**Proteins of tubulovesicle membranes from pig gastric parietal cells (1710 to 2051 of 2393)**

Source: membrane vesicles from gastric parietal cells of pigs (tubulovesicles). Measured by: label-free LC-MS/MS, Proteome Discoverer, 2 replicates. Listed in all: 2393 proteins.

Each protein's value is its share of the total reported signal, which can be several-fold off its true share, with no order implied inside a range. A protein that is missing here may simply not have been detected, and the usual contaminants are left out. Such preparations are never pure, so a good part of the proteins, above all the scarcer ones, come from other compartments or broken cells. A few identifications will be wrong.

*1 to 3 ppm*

| gene name | name |
| --- | --- |
| A0A075B7I5 | Ig-like domain-containing protein |
| A0A286ZP16 | Glutathione S-transferase |
| A0A287AMU3 | Myosin-10 |
| A4GALT | Lactosylceramide 4-alpha-galactosyltransferase |
| ABCA5 | Cholesterol transporter ABCA5 |
| ABCG2 | Broad substrate specificity ATP-binding cassette transporter ABCG2 |
| ACADM | Medium-chain specific acyl-CoA dehydrogenase, mitochondrial |
| ACADSB | Short/branched chain specific acyl-CoA dehydrogenase, mitochondrial |
| ACADVL | Very long-chain specific acyl-CoA dehydrogenase, mitochondrial |
| ACBD3 | Golgi resident protein GCP60 |
| ACP2 | Lysosomal acid phosphatase |
| ADSL | Adenylosuccinate lyase |
| AGK | Acylglycerol kinase, mitochondrial |
| AGT | Angiotensinogen |
| AIMP2 | Aminoacyl tRNA synthase complex-interacting multifunctional protein 2 |
| ALAD | Delta-aminolevulinic acid dehydratase |
| ALOX5AP | Arachidonate 5-lipoxygenase-activating protein |
| ALYREF | Aly/REF export factor |
| ANKFY1 | Rabankyrin-5 |
| ANO9 | Anoctamin |
| AP3D1 | AP-3 complex subunit delta-1 |
| APEH | Acylamino-acid-releasing enzyme |
| APEX1 | DNA repair nuclease/redox regulator APEX1 |
| APOA4 | Apolipoprotein A-IV |
| APOC3 | Apolipoprotein C-III |
| ARAF | Serine/threonine-protein kinase A-Raf |
| ARHGAP18 | Rho GTPase activating protein 18 |
| ARHGEF16 | Rho guanine nucleotide exchange factor 16 |
| ARRB1 | Beta-arrestin-1 |
| ARVCF | ARVCF delta catenin family member |
| ASL | Argininosuccinate lyase |
| ASPH | Aspartyl/asparaginyl beta-hydroxylase |
| ATG9A | Autophagy-related protein 9 |
| ATP11B | Phospholipid-transporting ATPase |
| ATP5PF | ATP synthase peripheral stalk subunit F6, mitochondrial |
| ATP6AP1 | ATPase H+ transporting accessory protein 1 |
| ATP7A | Copper-transporting ATPase 1 |
| AUH | AU RNA binding methylglutaconyl-CoA hydratase |
| AUP1 | Lipid droplet-regulating VLDL assembly factor AUP1 |
| B3GAT3 | Galactosylgalactosylxylosylprotein 3-beta-glucuronosyltransferase |
| B4GAT1 | Beta-1,4-glucuronyltransferase 1 |
| BCAT2 | Branched-chain-amino-acid aminotransferase, mitochondrial |
| BOLA2B | BolA-like protein 2 |
| BPI | Bactericidal permeability-increasing protein |
| BRI3BP | BRI3 binding protein |
| C4BPA | Complement component 4 binding protein, alpha |
| C9H11orf54 | Chromosome 9 C11orf54 homolog |
| CA13 | Carbonic anhydrase |
| CA8 | Carbonic anhydrase-related protein |
| CAD | Multifunctional protein CAD |
| CAMK2G | calcium/calmodulin-dependent protein kinase |
| CANT1 | Soluble calcium-activated nucleotidase 1 |
| CAPG | Macrophage-capping protein |
| CASD1 | N-acetylneuraminate (7)9-O-acetyltransferase |
| CD14 | Monocyte differentiation antigen CD14 |
| CD2 | T-cell surface antigen CD2 |
| CD38 | ADP-ribosyl cyclase/cyclic ADP-ribose hydrolase 1 |
| CDC25C | GDNF family receptor alpha-3 |
| CERS2 | sphingosine N-acyltransferase |
| CFL2 | Cofilin-2 |
| CHMP2B | Charged multivesicular body protein 2B |
| CKAP5 | Cytoskeleton-associated protein 5 |
| CLCN7 | Chloride channel protein |
| CLPTM1 | CLPTM1 regulator of GABA type A receptor forward trafficking |
| CLU | Clusterin |
| CNPY2 | Canopy FGF signaling regulator 2 |
| COL6A2 | Collagen alpha-2(VI) chain |
| CORO1A | Coronin |
| CORO1C | Coronin |
| CPNE8 | Copine-8 |
| CPPED1 | Serine/threonine-protein phosphatase CPPED1 |
| CRIP2 | Cysteine-rich protein 2 |
| CRK | Adapter molecule crk |
| CUL5 | Cullin 5 |
| CUTA | Protein CutA |
| DAZAP1 | DAZ-associated protein 1 |
| DBNL | Drebrin-like protein |
| DCUN1D3 | DCN1-like protein |
| DDX5 | Probable ATP-dependent RNA helicase DDX5 |
| DHDH | Apoptosis regulator BAX |
| DHRS4 | Dehydrogenase/reductase (SDR family) member 4 |
| DHX15 | ATP-dependent RNA helicase DHX15 |
| DIP2B | Disco interacting B |
| DIPK2A | Divergent protein kinase domain 2A |
| DPYSL3 | Dihydropyrimidinase like 3 |
| DSC2 | Desmocollin 2 |
| DUSP3 | Dual specificity protein phosphatase |
| DYNC1LI1 | Dynein light intermediate chain |
| EHHADH | Peroxisomal bifunctional enzyme |
| EIF2A | Eukaryotic translation initiation factor 2A |
| EIF2B4 | Translation initiation factor eIF2B subunit delta |
| EIF3G | Eukaryotic translation initiation factor 3 subunit G |
| EIF3I | Eukaryotic translation initiation factor 3 subunit I |
| EIF3J | Eukaryotic translation initiation factor 3 subunit J |
| EIF3K | Eukaryotic translation initiation factor 3 subunit K |
| EIF4B | Eukaryotic translation initiation factor 4B |
| EIF4G1 | Eukaryotic translation initiation factor 4 gamma 1 |
| EIF4H | Eukaryotic translation initiation factor 4H |
| EIF5B | Eukaryotic translation initiation factor 5B |
| EIF6 | Eukaryotic translation initiation factor 6 |
| ELOB | Elongin-B |
| ELOC | Elongin-C |
| ENG | Endoglin |
| ENOSF1 | Mitochondrial enolase superfamily member 1 |
| EPHA2 | Ephrin type-A receptor 2 |
| ERGIC3 | Endoplasmic reticulum-Golgi intermediate compartment protein |
| ERO1B | Endoplasmic reticulum oxidoreductase 1 beta |
| EXOC1 | Exocyst complex component 1 |
| F9 | Coagulation factor IX |
| FAHD2A | Fumarylacetoacetase-like C-terminal domain-containing protein |
| FAM114A1 | Family with sequence similarity 114 member A1 |
| FAM120A | Constitutive coactivator of PPAR-gamma-like protein 1 isoform b |
| FAM177A1 | Family with sequence similarity 177 member A1 |
| FAM20B | Glycosaminoglycan xylosylkinase |
| FBLN5 | Fibulin-5 |
| FBN2 | Fibrillin-2 |
| FCGR2B | Fc fragment of IgG, low affinity IIb, receptor (CD32) |
| FCSK | L-fucose kinase |
| FERMT2 | FERM domain containing kindlin 2 |
| FH | Fumarate hydratase, mitochondrial |
| FIBP | Acidic fibroblast growth factor intracellular-binding protein isoform b |
| FKBP3 | peptidylprolyl isomerase |
| FLVCR1 | Choline/ethanolamine transporter FLVCR1 |
| FOLH1 | Glutamate carboxypeptidase 2 |
| FUT1 | Galactoside alpha-(1,2)-fucosyltransferase 1 |
| FZD1 | Frizzled-1 |
| GALK1 | Galactokinase |
| GALNT1 | Polypeptide N-acetylgalactosaminyltransferase |
| GALNT10 | Polypeptide N-acetylgalactosaminyltransferase |
| GALNT5 | Polypeptide N-acetylgalactosaminyltransferase |
| GAP43 | Neuromodulin |
| GBE1 | 1,4-alpha-glucan branching enzyme |
| GCNT2 | Glucosaminyl (N-acetyl) transferase 2 (I blood group) |
| GDE1 | Glycerophosphodiester phosphodiesterase 1 |
| GGCT | Gamma-glutamylcyclotransferase |
| GHITM | Growth hormone-inducible transmembrane protein |
| GIMAP4 | GTPase, IMAP family member 4 |
| GLCE | heparosan-N-sulfate-glucuronate 5-epimerase |
| GLTP | Glycolipid transfer protein |
| GMPPA | Mannose-1-phosphate guanylyltransferase regulatory subunit alpha |
| GMPR | GMP reductase |
| GNA14 | Guanine nucleotide-binding protein subunit alpha |
| GNG14 | Guanine nucleotide-binding protein subunit gamma |
| GOLGB1 | Golgin B1 |
| GOLPH3 | Golgi phosphoprotein 3 |
| GOSR2 | Golgi SNAP receptor complex member 2 |
| GRK6 | G protein-coupled receptor kinase |
| GRN | Progranulin |
| GSPT1 | Eukaryotic peptide chain release factor GTP-binding subunit ERF3A isoform 1 |
| H1-10 | H1.10 linker histone |
| HAGH | Hydroxyacylglutathione hydrolase, mitochondrial |
| HMGB2 | High mobility group protein B2 |
| HNRNPA3 | Heterogeneous nuclear ribonucleoprotein A3 |
| HPRT1 | Hypoxanthine phosphoribosyltransferase |
| HRH2 | Histamine H2 receptor |
| HSD17B10 | 3-hydroxyacyl-CoA dehydrogenase type-2 |
| HSPB6 | Heat shock protein beta-6 |
| HSPH1 | Heat shock protein 105 kDa |
| HTRA2 | Serine protease HTRA2, mitochondrial |
| HYCC2 | Hyccin PI4KA lipid kinase complex subunit 2 |
| IGSF8 | Immunoglobulin superfamily member 8 |
| ILF3 | Interleukin enhancer binding factor 3 |
| INHCA | Inhibitor of carbonic anhydrase |
| IPO5 | Importin 5 |
| ITGA8 | Integrin alpha-8 |
| JTB | Protein JTB |
| KARS1 | Lysine--tRNA ligase |
| KCNJ15 | Potassium inwardly rectifying channel subfamily J member 15 |
| KCTD14 | Potassium channel tetramerization domain containing 14 |
| KHDRBS1 | KH domain-containing, RNA-binding, signal transduction-associated protein 1 |
| KIAA0319L | KIAA0319 like |
| KIAA1217 | KIAA1217 |
| KLC4 | Kinesin light chain |
| KNG1 | Thiol proteinase inhibitor |
| KRTCAP3 | Keratinocyte-associated protein 3 |
| KTN1 | Kinectin 1 |
| LAMTOR2 | Ragulator complex protein LAMTOR2 |
| LANCL1 | Glutathione S-transferase LANCL1 |
| LANCL2 | LanC-like protein 2 |
| LBR | Delta(14)-sterol reductase LBR |
| LDAH | Lipid droplet-associated hydrolase |
| LMF2 | Lipase maturation factor |
| LOC100738684 | Malignant T-cell-amplified sequence |
| LOC110255331 | Uncharacterized protein |
| LRATD2 | LRAT domain containing 2 |
| LRIG1 | Leucine rich repeats and immunoglobulin like domains 1 |
| LRRC8A | Volume-regulated anion channel subunit LRRC8A |
| LXN | Latexin |
| MAP2K2 | Dual specificity mitogen-activated protein kinase kinase 2 |
| MBOAT7 | Leukocyte receptor cluster member 4 |
| MFSD1 | Lysosomal dipeptide transporter MFSD1 |
| MFSD8 | Major facilitator superfamily domain containing 8 |
| MGAT4A | Alpha-1,3-mannosyl-glycoprotein 4-beta-N-acetylglucosaminyltransferase A |
| MIEN1 | Migration and invasion enhancer 1 |
| MON2 | Protein MON2 homolog |
| MPP1 | 55 kDa erythrocyte membrane protein |
| MRC1 | Macrophage mannose receptor 1 |
| MRC2 | C-type mannose receptor 2 |
| MTAP | S-methyl-5'-thioadenosine phosphorylase |
| MTX3 | Metaxin |
| MUC6 | Mucin 6, oligomeric mucus/gel-forming/pseudo |
| MYCBP | MYC binding protein |
| MYRIP | Myosin VIIA and Rab interacting protein |
| NADSYN1 | Glutamine-dependent NAD(+) synthetase |
| NAP1L1 | Nucleosome assembly protein 1 like 1 |
| NCLN | BOS complex subunit NCLN |
| NDST2 | [heparan sulfate]-glucosamine N-sulfotransferase |
| NDUFA11 | NADH dehydrogenase [ubiquinone] 1 alpha subcomplex subunit 11 |
| NDUFA5 | NADH dehydrogenase [ubiquinone] 1 alpha subcomplex subunit 5 |
| NDUFS3 | NADH dehydrogenase [ubiquinone] iron-sulfur protein 3, mitochondrial |
| NDUFS4 | NADH dehydrogenase [ubiquinone] iron-sulfur protein 4, mitochondrial |
| NDUFV2 | NADH dehydrogenase [ubiquinone] flavoprotein 2, mitochondrial |
| NHLRC2 | NHL repeat-containing protein 2 |
| NSDHL | Sterol-4-alpha-carboxylate 3-dehydrogenase, decarboxylating |
| NSFL1C | NSFL1 cofactor p47 |
| OCIAD1 | OCIA domain-containing protein 1 |
| OLA1 | Obg-like ATPase 1 |
| OPLAH | 5-oxoprolinase, ATP-hydrolysing |
| OSTM1 | Osteoclastosis associated transmembrane protein 1 |
| OXCT1 | Succinyl-CoA:3-ketoacid coenzyme A transferase 1, mitochondrial |
| OXSR1 | Serine/threonine-protein kinase OSR1 |
| PALLD | Palladin |
| PALM | Paralemmin-1 |
| PATJ | InaD-like protein |
| PC | Pyruvate carboxylase |
| PCDH1 | Protocadherin 1 |
| PDCD5 | Programmed cell death protein 5 |
| PDE8A | Phosphodiesterase |
| PDHB | Pyruvate dehydrogenase E1 component subunit beta |
| PGAP4 | Post-GPI attachment to proteins GalNAc transferase 4 |
| PGM5 | Phosphoglucomutase 5 |
| PLCB1 | 1-phosphatidylinositol 4,5-bisphosphate phosphodiesterase |
| PLEK2 | Pleckstrin-2 |
| PLEKHA6 | Pleckstrin homology domain containing A6 |
| PLXNA4 | Plexin-A4 |
| PPP1R16A | Alanine aminotransferase 1 |
| PPP1R7 | Protein phosphatase 1 regulatory subunit 7 |
| PPP5C | Serine/threonine-protein phosphatase |
| PREB | Prolactin regulatory element-binding protein |
| PRKAA2 | 5'-AMP-activated protein kinase catalytic subunit alpha-2 |
| PRKAB1 | 5'-AMP-activated protein kinase subunit beta-1 |
| PRKACB | cAMP-dependent protein kinase catalytic subunit beta |
| PSMB7 | Proteasome subunit beta type-7 |
| PSMC6 | 26S proteasome regulatory subunit 10B |
| PSMD12 | 26S proteasome non-ATPase regulatory subunit 12 |
| PSMD14 | 26S proteasome non-ATPase regulatory subunit 14 |
| PSMD3 | 26S proteasome non-ATPase regulatory subunit 3 |
| PSMD6 | 26S proteasome non-ATPase regulatory subunit 6 |
| PXDC1 | PX domain containing 1 |
| PYCR3 | Pyrroline-5-carboxylate reductase |
| RAB6B | Ras-related protein Rab-6B |
| RAD23B | UV excision repair protein RAD23 |
| RALGAPA2 | Ral GTPase activating protein catalytic subunit alpha 2 |
| RAP1GAP2 | RAP1 GTPase activating protein 2 |
| RCC2 | Regulator of chromosome condensation 2 |
| RDH13 | NADP-retinol dehydrogenase |
| RETSAT | All-trans-retinol 13,14-reductase |
| RHBDF2 | Inactive rhomboid protein |
| RNPS1 | Enoyl-CoA delta isomerase 1, mitochondrial |
| RO60 | RNA-binding protein RO60 |
| RSPRY1 | Ring finger and SPRY domain containing 1 |
| SEC23A | Protein transport protein SEC23 |
| SEPTIN6 | Septin |
| SERPINB1 | Serpin family B member 1 |
| SERPINF1 | Serpin family F member 1 |
| SET | SET nuclear proto-onco |
| SH3BGRL | SH3 domain-binding glutamic acid-rich-like protein |
| SIRPA | Signal regulatory protein alpha |
| SIRT2 | NAD-dependent protein deacetylase sirtuin-2 |
| SLA-1 | MHC class I antigen |
| SLA-7 | MHC class I antigen 7 |
| SLC17A5 | Sialin |
| SLC18A1 | Solute carrier family 18 member A1 |
| SLC26A6 | Solute carrier family 26 member 6 |
| SLC2A13 | Proton myo-inositol cotransporter |
| SLC30A1 | Solute carrier family 30 member 1 |
| SLC30A5 | Zinc transporter |
| SLC30A7 | Zinc transporter |
| SLC35E1 | Solute carrier family 35 member E1 |
| SLC38A5 | Sodium-coupled neutral amino acid transporter 5 |
| SLC39A11 | Zinc transporter ZIP11 |
| SLC7A1 | Cationic amino acid transporter-1 |
| SLC7A8 | Large neutral amino acids transporter small subunit 2 |
| SNRPD3 | Small nuclear ribonucleoprotein Sm D3 |
| SNU13 | NHP2-like protein 1 |
| SNX27 | Sorting nexin-27 |
| SNX5 | Sorting nexin |
| SOD2 | Superoxide dismutase |
| SORBS2 | Sorbin and SH3 domain containing 2 |
| SPCS1 | Signal peptidase complex subunit 1 |
| SPINT1 | Kunitz-type protease inhibitor 1 |
| SPTLC1 | Serine palmitoyltransferase 1 |
| SPTLC2 | serine C-palmitoyltransferase |
| SRP68 | Signal recognition particle subunit SRP68 |
| SRSF2 | Serine/arginine-rich splicing factor 2 |
| SRSF3 | Serine/arginine-rich splicing factor 3 |
| ST6GALNAC1 | alpha-N-acetylgalactosaminide alpha-2,6-sialyltransferase |
| STX10 | Syntaxin 10 |
| STX8 | Syntaxin-8 |
| STXBP5 | Syntaxin-binding protein 5 |
| TAP2 | Antigen peptide transporter 2 |
| TBCD | Tubulin-specific chaperone D |
| TEX264 | Testis expressed 264, ER-phagy receptor |
| TIMM50 | Mitochondrial import inner membrane translocase subunit TIM50 |
| TIMM9 | Mitochondrial import inner membrane translocase subunit |
| TMCO1 | Calcium load-activated calcium channel |
| TMED5 | Transmembrane p24 trafficking protein 5 |
| TMEM205 | Transmembrane protein 205 |
| TMEM43 | Transmembrane protein 43 |
| TMEM87B | Transmembrane protein 87B |
| TMX3 | Protein disulfide-isomerase TMX3 |
| TOM1 | Target of myb1 membrane trafficking protein |
| TP53I11 | Tumor protein p53-inducible protein 11 |
| TPM2 | Tropomyosin alpha-4 chain |
| TRAPPC3 | Trafficking protein particle complex subunit |
| TRIM3 | Tripartite motif containing 3 |
| TSN | Translin |
| TSPAN31 | Tetraspanin-31 |
| TTLL12 | Tubulin tyrosine ligase like 12 |
| TXNDC5 | Thioredoxin domain-containing protein 5 |
| TYRO3 | Tyrosine-protein kinase receptor TYRO3 |
| UBA52 | Ubiquitin-ribosomal protein eL40 fusion protein |
| UBE2D2 | Ubiquitin-conjugating enzyme E2 D2 |
| UBE2M | NEDD8-conjugating enzyme UBC12 |
| UBE2NL | Ubiquitin conjugating enzyme E2 N |
| UBE2V2 | Ubiquitin conjugating enzyme E2 V2 |
| UGGT1 | UDP-glucose ceramide glucosyltransferase-like 1 |
| USP14 | Ubiquitin carboxyl-terminal hydrolase |
| USP9X | ubiquitinyl hydrolase 1 |
| VARS1 | Valine--tRNA ligase |
| VPS28 | Vacuolar protein sorting-associated protein 28 homolog |
| VPS4A | vesicle-fusing ATPase |
| WDFY1 | WD repeat and FYVE domain containing 1 |
| WDR20 | WD repeat domain 20 |
| WDR48 | WD repeat-containing protein 48 |
| WIPF2 | WAS/WASL-interacting protein family member 2 |
| WWP2 | E3 ubiquitin-protein ligase |
| XPNPEP2 | Xaa-Pro aminopeptidase 2 |
| ZDHHC14 | Palmitoyltransferase |
| ZDHHC16 | Palmitoyltransferase |
| ZDHHC3 | Palmitoyltransferase |
| ZMPSTE24 | CAAX prenyl protease |